Title: Mus musculus Mcpt2 (Mast cell protease 2)

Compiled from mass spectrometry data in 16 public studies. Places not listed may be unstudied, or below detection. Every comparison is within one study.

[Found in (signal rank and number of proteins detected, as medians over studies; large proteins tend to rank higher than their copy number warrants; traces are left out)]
- mast cells: #230 of 6600 (1 study)
- orthotopic ovarian tumor: #250 of 930 (1 study)
- colon: #1500 of 7500 (5 studies, 570 to 5100)
- stomach: #2700 of 8000 (2 studies, 460 to 4900)
- intestinal epithelial cells: #3000 of 7300 (1 study)
- small intestine: #3400 of 6900 (1 study)
- colon epithelial cells: #3000 of 4700 (1 study)
- spermatogonia: #3800 of 7300 (1 study)
- intestine: #4400 of 7800 (2 studies, 4200 to 4600)

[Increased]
- Hpb infection (day 14) vs naive, in control mice, in duodenum of adult MCPT5WT x ST2f/f littermate control mice: 6.4-fold (n=4)
- 7 weeks vs 5 weeks after Schistosoma mansoni infection, in paraffin-embedded ileum of female C57BL/6 mice: quantified only in week 7 infected (n=3)
- IgE and IL-33 vs untreated, in cultured primary mouse mast cells: 2-fold (n=4)
- IgE, IL-4 and IL-33 vs untreated, in cultured primary mouse mast cells: 1.7-fold (n=4)

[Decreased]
- trametinib plus nintedanib (3 days) vs untreated, in secreted proteins in concentrated culture supernatant of mouse 9091 pancreatic cancer cells: 1.8-fold (n=3)
- IL-4 vs untreated, in cultured primary mouse mast cells: 2-fold (n=4)
- IgE and IL-4 vs untreated, in cultured primary mouse mast cells: 1.6-fold (n=4)